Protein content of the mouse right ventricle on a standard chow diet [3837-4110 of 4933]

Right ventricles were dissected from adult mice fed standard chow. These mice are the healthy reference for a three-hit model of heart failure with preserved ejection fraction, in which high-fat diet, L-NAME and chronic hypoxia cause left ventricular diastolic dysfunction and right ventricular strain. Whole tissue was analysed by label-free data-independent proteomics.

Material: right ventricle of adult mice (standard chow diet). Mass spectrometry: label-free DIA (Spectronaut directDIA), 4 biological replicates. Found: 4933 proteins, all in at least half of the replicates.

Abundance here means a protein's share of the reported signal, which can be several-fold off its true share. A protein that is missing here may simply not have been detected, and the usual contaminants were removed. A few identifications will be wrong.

Igtp (Immunity-related GTPase family M protein 3): 2.4 ppm; Phka2 (Phosphorylase b kinase regulatory subunit alpha, liver isoform): 2.4 ppm; Sparcl1 (SPARC-like protein 1): 2.4 ppm; Elac2 (Zinc phosphodiesterase ELAC protein 2): 2.4 ppm; P01644 (Ig kappa chain V-V region HP R16.7): 2.4 ppm, found in 3 of 4; Pkia (cAMP-dependent protein kinase inhibitor alpha): 2.4 ppm; Gnb5 (Guanine nucleotide-binding protein subunit beta-5): 2.4 ppm; Prps2 (Ribose-phosphate pyrophosphokinase 2): 2.4 ppm; Frmd5 (FERM domain-containing protein 5): 2.4 ppm; Tfcp2 (Alpha-globin transcription factor CP2): 2.4 ppm; Rasa3 (Ras GTPase-activating protein 3): 2.4 ppm, found in 3 of 4; Csrp2 (Cysteine and glycine-rich protein 2): 2.4 ppm; Nhp2 (H/ACA ribonucleoprotein complex subunit 2): 2.4 ppm; Scly (Selenocysteine lyase): 2.4 ppm; Fuom (Fucose mutarotase): 2.4 ppm.
Ube2h (Ubiquitin-conjugating enzyme E2 H): 2.4 ppm; Ece1 (Endothelin-converting enzyme 1): 2.4 ppm; Fkbp5 (Peptidyl-prolyl cis-trans isomerase FKBP5): 2.4 ppm; Larp4b (La-related protein 4B): 2.4 ppm; Myef2 (Myelin expression factor 2): 2.4 ppm; Wdr5 (WD repeat-containing protein 5): 2.4 ppm, found in 3 of 4; Selenom (Selenoprotein M): 2.4 ppm; Usp19 (Ubiquitin carboxyl-terminal hydrolase 19): 2.4 ppm; Trim3 (Tripartite motif-containing protein 3): 2.4 ppm; Prpf6 (Pre-mRNA-processing factor 6): 2.4 ppm; Cacna1g (Voltage-dependent T-type calcium channel subunit alpha): 2.4 ppm; Hook1 (Protein Hook homolog 1): 2.3 ppm; Jchain (Immunoglobulin J chain): 2.3 ppm; Atg4b (Cysteine protease): 2.3 ppm; Smarce1 (SWI/SNF-related matrix-associated actin-dependent regulator of chromatin subfamily E member 1): 2.3 ppm.
Jpt1 (Jupiter microtubule associated homolog 1): 2.3 ppm; Mtrf1 (Peptide chain release factor 1, mitochondrial): 2.3 ppm; Vps11 (Vacuolar protein sorting-associated protein 11 homolog): 2.3 ppm; Sntb1 (Beta-1-syntrophin): 2.3 ppm; Ebp (3-beta-hydroxysteroid-Delta(8),Delta(7)-isomerase): 2.3 ppm; Ddc (Aromatic-L-amino-acid decarboxylase): 2.3 ppm; Chrm2 (Muscarinic acetylcholine receptor M2): 2.3 ppm; Gpn1 (GPN-loop GTPase 1): 2.3 ppm; Lrrc8a (Volume-regulated anion channel subunit LRRC8A): 2.3 ppm; Chac2 (Putative glutathione-specific gamma-glutamylcyclotransferase 2): 2.3 ppm; Eepd1 (Endonuclease/exonuclease/phosphatase family domain-containing protein 1): 2.3 ppm; Zc3h18 (Zinc finger CCCH domain-containing protein 18): 2.3 ppm; Arap1 (Arf-GAP with Rho-GAP domain, ANK repeat and PH domain-containing protein 1): 2.3 ppm, found in 3 of 4; Polr2a (DNA-directed RNA polymerase II subunit RPB1): 2.3 ppm; Ube4a (Ubiquitin conjugation factor E4): 2.3 ppm.
Gfpt1 (Glutamine--fructose-6-phosphate aminotransferase [isomerizing] 1): 2.3 ppm, found in 3 of 4; Tcn2 (Transcobalamin-2): 2.3 ppm; Hbq1b (Globin d1): 2.3 ppm, found in 3 of 4; Slc4a4 (Electrogenic sodium bicarbonate cotransporter 1): 2.3 ppm; Arhgap18 (Rho GTPase-activating protein 18): 2.3 ppm; Uckl1 (Uridine-cytidine kinase-like 1): 2.3 ppm, found in 3 of 4; Gramd4 (GRAM domain-containing protein 4): 2.3 ppm; Arhgef17 (Rho guanine nucleotide exchange factor 17): 2.3 ppm; Numb (Protein numb homolog): 2.3 ppm; Lcn2 (Neutrophil gelatinase-associated lipocalin): 2.3 ppm; Golph3 (Golgi phosphoprotein 3): 2.3 ppm, found in 3 of 4; Htatsf1 (17S U2 SnRNP complex component HTATSF1): 2.3 ppm; Snrpd1 (Small nuclear ribonucleoprotein Sm D1): 2.3 ppm; Luzp1 (Leucine zipper protein 1): 2.3 ppm; Mbl1 (Mannose-binding protein A): 2.3 ppm.
Vinac1 (Vinculin/alpha-catenin family member 1): 2.3 ppm, found in 3 of 4; Gabpa (GA-binding protein alpha chain): 2.3 ppm; Plekhf1 (Pleckstrin homology domain-containing family F member 1): 2.3 ppm; Golga3 (Golgin A3): 2.3 ppm; Cert1 (Ceramide transfer protein): 2.3 ppm; Clec3b (Tetranectin): 2.3 ppm; Snx4 (Sorting nexin-4): 2.3 ppm; Dock9 (Dedicator of cytokinesis protein 9): 2.2 ppm; Dhx29 (ATP-dependent RNA helicase DHX29): 2.2 ppm; Ufl1 (E3 UFM1-protein ligase 1): 2.2 ppm; P4ha2 (Prolyl 4-hydroxylase subunit alpha-2): 2.2 ppm; Tle5 (TLE family member 5): 2.2 ppm, found in 3 of 4; Slc25a15 (Mitochondrial ornithine transporter 1): 2.2 ppm; Tpmt (Thiopurine S-methyltransferase): 2.2 ppm; Tmem214 (Transmembrane protein 214): 2.2 ppm.
Nrf1 (Nuclear respiratory factor 1): 2.2 ppm, found in 3 of 4; Atg5 (Autophagy protein 5): 2.2 ppm; Larp7 (La-related protein 7): 2.2 ppm; Nbas (Neuroblastoma amplified sequence): 2.2 ppm; Ccdc69 (Coiled-coil domain-containing protein 69): 2.2 ppm; Fam98c (Family with sequence similarity 98, member C): 2.2 ppm; Pcnt (Pericentrin): 2.2 ppm; Tbc1d8b (TBC1 domain family member 8B): 2.2 ppm; Tmem88 (Transmembrane protein 88): 2.2 ppm; Tor1b (Torsin-1B): 2.2 ppm, found in 3 of 4; Zc3h7b (Zinc finger CCCH type containing 7B): 2.2 ppm; Xpot (Exportin-T): 2.2 ppm; Osbpl3 (Oxysterol-binding protein-related protein 3): 2.2 ppm; Acp2 (Lysosomal acid phosphatase): 2.2 ppm; Irf3 (Interferon regulatory factor 3): 2.2 ppm.
Ano10 (Anoctamin-10): 2.2 ppm; Armc8 (Armadillo repeat-containing protein 8): 2.2 ppm; Trappc13 (Trafficking protein particle complex subunit 13): 2.2 ppm, found in 3 of 4; Fmod (Fibromodulin): 2.2 ppm; Osbpl2 (Oxysterol-binding protein-related protein 2): 2.2 ppm; Borcs6 (BLOC-1-related complex subunit 6): 2.2 ppm; Vac14 (Protein VAC14 homolog): 2.2 ppm; Pald1 (Paladin): 2.2 ppm; Rae1 (mRNA export factor): 2.2 ppm; Pomgnt2 (Protein O-linked-mannose beta-1,4-N-acetylglucosaminyltransferase 2): 2.2 ppm; Golga5 (Golgin subfamily A member 5): 2.2 ppm; Mios (GATOR2 complex protein MIOS): 2.2 ppm, found in 3 of 4; Ube3b (Ubiquitin-protein ligase E3B): 2.2 ppm; H2-Q1 (Histocompatibility 2, Q region locus 1): 2.2 ppm; Pnpla2 (Patatin-like phospholipase domain-containing protein 2): 2.2 ppm.
Poglut3 (Protein O-glucosyltransferase 3): 2.2 ppm; Larp1b (La ribonucleoprotein 1B): 2.2 ppm, found in 3 of 4; Pgm2l1 (Glucose 1,6-bisphosphate synthase): 2.2 ppm, found in 3 of 4; Prepl (Prolyl endopeptidase-like): 2.2 ppm; Fntb (Protein farnesyltransferase subunit beta): 2.2 ppm; Poglut1 (Protein O-glucosyltransferase 1): 2.2 ppm; Vmp1 (Vacuole membrane protein 1): 2.2 ppm, found in 3 of 4; Crybg3 (Beta-gamma crystallin domain containing 3): 2.1 ppm; Dnajc16 (DnaJ homolog subfamily C member 16): 2.1 ppm; Mpp7 (MAGUK p55 subfamily member 7): 2.1 ppm; Dab2 (Disabled homolog 2): 2.1 ppm; Elp1 (Elongator complex protein 1): 2.1 ppm; Creld2 (Protein disulfide isomerase Creld2): 2.1 ppm; Riox2 (Ribosomal oxygenase 2): 2.1 ppm; Mocs2 (Molybdopterin synthase sulfur carrier subunit): 2.1 ppm.
Saa1 (Serum amyloid A-1 protein): 2.1 ppm, found in 2 of 4; Tprg1l (Tumor protein p63-regulated gene 1-like protein): 2.1 ppm; Csnk2a2 (Casein kinase II subunit alpha'): 2.1 ppm; Dpp4 (Dipeptidyl peptidase 4): 2.1 ppm; Basp1 (Brain acid soluble protein 1): 2.1 ppm; Arfgap3 (ADP-ribosylation factor GTPase-activating protein 3): 2.1 ppm, found in 2 of 4; Gm45861 (Predicted gene 45861): 2.1 ppm, found in 3 of 4; Gigyf2 (GRB10-interacting GYF protein 2): 2.1 ppm; Xrcc5 (X-ray repair cross-complementing protein 5): 2.1 ppm; Iglc1 (Ig lambda-1 chain C region): 2.1 ppm; Ttc32 (Tetratricopeptide repeat protein 32): 2.1 ppm; Wdsub1 (WD repeat, SAM and U-box domain-containing protein 1): 2.1 ppm; Cnot2 (CCR4-NOT transcription complex subunit 2): 2.1 ppm; Itih5 (Inter-alpha-trypsin inhibitor heavy chain H5): 2.1 ppm; Stat6 (Signal transducer and transcription activator 6): 2.1 ppm.
Stradb (STE20-related kinase adapter protein beta): 2.1 ppm; Hebp1 (Heme-binding protein 1): 2.1 ppm; Rnf126 (E3 ubiquitin-protein ligase RNF126): 2.1 ppm; Afg2a (ATPase family gene 2 protein homolog A): 2.1 ppm; Akap9 (A-kinase anchor protein 9): 2.1 ppm; Fhod1 (FH1/FH2 domain-containing protein 1): 2.1 ppm; Gamt (Guanidinoacetate N-methyltransferase): 2.1 ppm; Znf22 (Zinc finger protein 22): 2.1 ppm; Nmd3 (60S ribosomal export protein NMD3): 2.1 ppm; Gpatch8 (G patch domain-containing protein 8): 2.1 ppm; Adgrf5 (Adhesion G protein-coupled receptor F5): 2.1 ppm; Hcls1 (Hematopoietic lineage cell-specific protein): 2.1 ppm, found in 3 of 4; Sike1 (Suppressor of IKBKE 1): 2.1 ppm; Dnaaf5 (Dynein axonemal assembly factor 5): 2.1 ppm; Tbc1d10b (TBC1 domain family member 10B): 2.1 ppm.
Dnajc1 (DnaJ homolog subfamily C member 1): 2.1 ppm, found in 3 of 4; Mthfd1l (Monofunctional C1-tetrahydrofolate synthase, mitochondrial): 2.1 ppm, found in 3 of 4; Vti1a (Vesicle transport through interaction with t-SNAREs homolog 1A): 2 ppm; Hexa (Beta-hexosaminidase subunit alpha): 2 ppm; Afap1l1 (Actin filament-associated protein 1-like 1): 2 ppm; Rpap3 (RNA polymerase II-associated protein 3): 2 ppm; Pank1 (Pantothenate kinase 1): 2 ppm; Mfap1a/Mfap1b (Microfibrillar-associated protein 1A): 2 ppm; Elmo1 (Engulfment and cell motility protein 1): 2 ppm; Vps35l (VPS35 endosomal protein-sorting factor-like): 2 ppm; Adam17 (Disintegrin and metalloproteinase domain-containing protein 17): 2 ppm; Mrgbp (MRG/MORF4L-binding protein): 2 ppm; Dph1 (2-(3-amino-3-carboxypropyl)histidine synthase subunit 1): 2 ppm; Arhgap17 (Rho GTPase-activating protein 17): 2 ppm; Supt16h (FACT complex subunit SPT16): 2 ppm.
Pigk (GPI-anchor transamidase): 2 ppm; Tbc1d5 (TBC1 domain family member 5): 2 ppm; Dnm1 (Dynamin-1): 2 ppm, found in 3 of 4; Tmem63b (Mechanosensitive cation channel TMEM63B): 2 ppm; Cd44 (CD44 antigen): 2 ppm; Fnbp1l (Formin-binding protein 1-like): 2 ppm, found in 3 of 4; Ssu72 (RNA polymerase II subunit A C-terminal domain phosphatase SSU72): 2 ppm, found in 3 of 4; Plekha5 (Pleckstrin homology domain containing, family A member 5): 2 ppm; Thoc1 (THO complex subunit 1): 2 ppm; Ppp1r8 (Nuclear inhibitor of protein phosphatase 1): 2 ppm; Ptp4a2 (Protein tyrosine phosphatase type IVA 2): 2 ppm; Usp2 (Ubiquitin carboxyl-terminal hydrolase 2): 2 ppm; Rabep1 (Rab GTPase-binding effector protein 1): 2 ppm; Pecr (Peroxisomal trans-2-enoyl-CoA reductase): 2 ppm, found in 3 of 4; Gopc (Golgi-associated PDZ and coiled-coil motif-containing protein): 2 ppm.
S100a16 (Protein S100-A16): 2 ppm; Nufip2 (FMR1-interacting protein NUFIP2): 2 ppm; Coq10b (Coenzyme Q-binding protein COQ10 homolog B, mitochondrial): 2 ppm; Slc35f6 (Solute carrier family 35 member F6): 2 ppm; Papss2 (Bifunctional 3'-phosphoadenosine 5'-phosphosulfate synthase 2): 2 ppm; Lmtk2 (Serine/threonine-protein kinase LMTK2): 2 ppm; Trip11 (Thyroid hormone receptor interactor 11): 2 ppm; Stab1 (Stabilin-1): 2 ppm; Mospd1 (Motile sperm domain-containing protein 1): 2 ppm; Dcaf7 (DDB1- and CUL4-associated factor 7): 2 ppm; Rgs10 (Regulator of G-protein signaling 10): 2 ppm; Sec61g (Protein transport protein Sec61 subunit gamma): 2 ppm, found in 3 of 4; Fam185a (Protein FAM185A): 2 ppm; Alox5 (Polyunsaturated fatty acid 5-lipoxygenase): 2 ppm; Nup133 (Nuclear pore complex protein Nup133): 2 ppm.
Efnb1 (Ephrin-B1): 2 ppm; Mon2 (Protein MON2 homolog): 2 ppm; Nudt17 (m7GpppN-mRNA hydrolase NUDT17): 2 ppm; Fem1al/Fem1aa (Protein fem-1 homolog A-like): 2 ppm; Ero1a (ERO1-like protein alpha): 2 ppm; Cpsf2 (Cleavage and polyadenylation specificity factor subunit 2): 2 ppm, found in 3 of 4; Ankrd28 (Serine/threonine-protein phosphatase 6 regulatory ankyrin repeat subunit A): 2 ppm; Bsdc1 (BSD domain-containing protein 1): 2 ppm; Ensa (Alpha-endosulfine): 2 ppm; Dapk3 (Death-associated protein kinase 3): 2 ppm; Fgd4 (FYVE, RhoGEF and PH domain-containing protein 4): 2 ppm; Ddx46 (Probable ATP-dependent RNA helicase DDX46): 2 ppm; Sult1a1 (Sulfotransferase 1A1): 2 ppm; Pgap1 (GPI inositol-deacylase): 2 ppm; Ppfibp2 (Liprin-beta-2): 2 ppm.
Man2b1 (Lysosomal alpha-mannosidase): 2 ppm; Ubl7 (Ubiquitin-like protein 7): 2 ppm; Tfb2m (Dimethyladenosine transferase 2, mitochondrial): 2 ppm; Rpusd4 (Pseudouridylate synthase RPUSD4, mitochondrial): 2 ppm; Rsl1d1 (Ribosomal L1 domain-containing protein 1): 2 ppm; Ptcd1 (Pentatricopeptide repeat-containing protein 1, mitochondrial): 2 ppm, found in 3 of 4; Fam177a1 (Protein FAM177A1): 2 ppm; Selenot (Thioredoxin reductase-like selenoprotein T): 2 ppm; Ubap2 (Ubiquitin-associated protein 2): 1.9 ppm; Wdr26 (WD repeat-containing protein 26): 1.9 ppm; Tmem259 (Membralin): 1.9 ppm; Tcof1 (Treacle protein): 1.9 ppm; Nde1 (Nuclear distribution protein nudE homolog 1): 1.9 ppm; Smndc1 (Survival of motor neuron-related-splicing factor 30): 1.9 ppm, found in 3 of 4; Smad1 (Mothers against decapentaplegic homolog 1): 1.9 ppm.
Ahcyl2 (Putative adenosylhomocysteinase 3): 1.9 ppm; Gmds (GDP-mannose 4,6 dehydratase): 1.9 ppm; Stk11 (Serine/threonine-protein kinase STK11): 1.9 ppm; Plpp1 (Phospholipid phosphatase 1): 1.9 ppm; Gatad2b (Transcriptional repressor p66-beta): 1.9 ppm, found in 3 of 4; Snrpf (Small nuclear ribonucleoprotein F): 1.9 ppm; Flvcr2 (Choline/ethanolamine transporter FLVCR2): 1.9 ppm, found in 3 of 4; Trappc8 (Trafficking protein particle complex 8): 1.9 ppm; Ppp1r9b (Neurabin-2): 1.9 ppm; Hdac6 (Protein deacetylase HDAC6): 1.9 ppm; Sil1 (Nucleotide exchange factor SIL1): 1.9 ppm; Atg9a (Autophagy-related protein 9A): 1.9 ppm; Pcdh7 (Protocadherin 7): 1.9 ppm; Shc1 (SHC-transforming protein 1): 1.9 ppm; Snca (Alpha-synuclein): 1.9 ppm.
Gatd1 (Glutamine amidotransferase-like class 1 domain-containing protein 1): 1.9 ppm; Cep68 (Centrosomal protein of 68 kDa): 1.9 ppm; Poglut2 (Protein O-glucosyltransferase 2): 1.9 ppm; Crot (Peroxisomal carnitine O-octanoyltransferase): 1.9 ppm; Slc2a1 (Solute carrier family 2, facilitated glucose transporter member 1): 1.9 ppm; Fads3 (Fatty acid desaturase 3): 1.9 ppm; Mrs2 (Magnesium transporter MRS2 homolog, mitochondrial): 1.9 ppm; Dym (Dymeclin): 1.9 ppm; Mettl15 (12S rRNA N(4)-cytidine methyltransferase METTL15): 1.9 ppm; Folr2 (Folate receptor beta): 1.9 ppm; Cpe (Carboxypeptidase E): 1.9 ppm; Nefl (Neurofilament light polypeptide): 1.9 ppm; Aktip (AKT-interacting protein): 1.9 ppm, found in 3 of 4; Sppl2a (Signal peptide peptidase-like 2A): 1.9 ppm, found in 3 of 4; Thap4 (Peroxynitrite isomerase THAP4): 1.9 ppm.
Nrip2 (Nuclear receptor-interacting protein 2): 1.9 ppm; Trappc12 (Trafficking protein particle complex subunit 12): 1.9 ppm; Myo6 (Unconventional myosin-VI): 1.9 ppm; Sart3 (Spliceosome associated factor 3, U4/U6 recycling protein): 1.9 ppm; Cplx2 (Complexin-2): 1.9 ppm, found in 3 of 4; Gbf1 (Golgi-specific brefeldin A-resistance guanine nucleotide exchange factor 1): 1.9 ppm, found in 3 of 4; Derpc (Decreased expression in renal and prostate cancer protein): 1.9 ppm; Zw10 (Centromere/kinetochore protein zw10 homolog): 1.9 ppm; Itgb2 (Integrin beta-2): 1.9 ppm; Nudcd1 (NudC domain-containing protein 1): 1.9 ppm; Slc25a19 (Mitochondrial thiamine pyrophosphate carrier): 1.9 ppm; Slco3a1 (Solute carrier organic anion transporter family member 3A1): 1.9 ppm; Scrn1 (Secernin-1): 1.9 ppm; Ccser2 (Serine-rich coiled-coil domain-containing protein 2): 1.9 ppm, found in 2 of 4; Q9D7E4 (UPF0449 protein C19orf25 homolog): 1.9 ppm.
Ifit3 (Interferon-induced protein with tetratricopeptide repeats 3): 1.9 ppm; Ddx3y (ATP-dependent RNA helicase DDX3Y): 1.9 ppm; Atxn3 (Ataxin-3): 1.9 ppm; Dnajc2 (DnaJ homolog subfamily C member 2): 1.9 ppm.